## XP_003129141.2 (starch-binding domain-containing protein 1), Sus scrofa

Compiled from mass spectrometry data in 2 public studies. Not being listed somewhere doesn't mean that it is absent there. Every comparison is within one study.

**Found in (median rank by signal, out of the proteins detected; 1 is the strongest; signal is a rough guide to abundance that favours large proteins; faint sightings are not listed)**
- biceps femoris muscle | no. 220 of 910 (1 study)
- triceps brachii muscle | no. 230 of 950 (1 study)
- skeletal muscle | no. 410 of 1800 (2 studies, 360 to 460)
- skeletal muscle (thigh) | no. 440 of 1700 (1 study)
- skeletal muscle (upper arm) | no. 440 of 1600 (1 study)

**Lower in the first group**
- DMD exon 52 deletion vs wild type, younger than 1 week — skeletal muscle of domestic pigs — 1.8-fold (n=4)